## Caenorhabditis elegans dgk-2 (Diacylglycerol kinase) [H2KYI9]

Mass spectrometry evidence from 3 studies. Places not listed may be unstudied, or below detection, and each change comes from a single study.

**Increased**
- whole Caenorhabditis elegans worms | ufd-3 mutant vs wild type | 1.5× (n=3)

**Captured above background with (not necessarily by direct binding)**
- streptavidin pull-downs from whole-worm lysates of Caenorhabditis elegans | SUTU-7::TurboID pull-down vs rab-3 promoter TurboID control pull-down | 1800× (n=3)
- streptavidin pull-downs of biotinylated proteins from whole L4/young adult Caenorhabditis elegans MP3 strain | SUTU-7::TurboID pull-down vs SEC-61.B TurboID control | 4.7× (n=3)
- streptavidin pull-downs of biotinylated proteins from whole L4/young adult Caenorhabditis elegans MP3 strain | SUTU-7::TurboID pull-down in maco-1 mutant vs SEC-61.B TurboID control | 3.9× (n=3)